== Sus scrofa CDV3 homolog (CDV3) ==

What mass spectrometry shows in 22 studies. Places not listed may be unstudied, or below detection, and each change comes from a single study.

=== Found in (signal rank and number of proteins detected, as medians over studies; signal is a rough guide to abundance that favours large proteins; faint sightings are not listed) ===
- skeletal muscle [#140 of 780 (1 study)]
- IPEC-J2 cells [#250 of 2000 (1 study)]
- IPEC-J2 cells (Sus scrofa with Salmonella enterica) [#270 of 2100 (1 study)]
- pancreatic ductal organoids [#960 of 8300 (1 study)]
- liver [#850 of 5600 (1 study)]
- endometrium [#840 of 5100 (1 study)]
- lung [#860 of 4600 (1 study)]
- heart left ventricle [#850 of 3500 (1 study)]
- ileum [#830 of 3300 (1 study)]
- pancreas [#1300 of 6500 (2 studies, 800 to 1800)]
- blood plasma [#550 of 1000 (1 study)]
- anterior pituitary cells [#1400 of 6400 (1 study)]
- airway leukocytes [#980 of 2400 (1 study)]
- longissimus dorsi muscle [#1600 of 5100 (1 study)]
- caudate nucleus [#1700 of 5100 (1 study)]
- skeletal muscle [#1300 of 3000 (1 study)]
- cerebral cortex [#1700 of 4600 (1 study)]
- fermented sausage (Sus scrofa with Lactococcus lactis) [#1100 of 1900 (1 study)]
- heart [#940 of 1400 (1 study)]
- lung lower lobe [#1500 of 3200 (1 study)]
- lung upper lobe [#1500 of 2900 (1 study)]
- duodenum [#1700 of 3500 (1 study)]
- peripheral blood mononuclear cells [#1800 of 2800 (1 study)]
- proximal colon [#2200 of 3500 (1 study)]
- stomach pylorus [#2100 of 3000 (1 study)]
- lung [#2500 of 4200 (2 studies, 1100 to 3900)]
- jejunum [#2300 of 3500 (1 study)]

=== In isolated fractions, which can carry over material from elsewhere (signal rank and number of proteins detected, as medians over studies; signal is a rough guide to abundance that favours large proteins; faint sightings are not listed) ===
- seminal plasma, extracellular vesicles [#240 of 1200 (1 study)]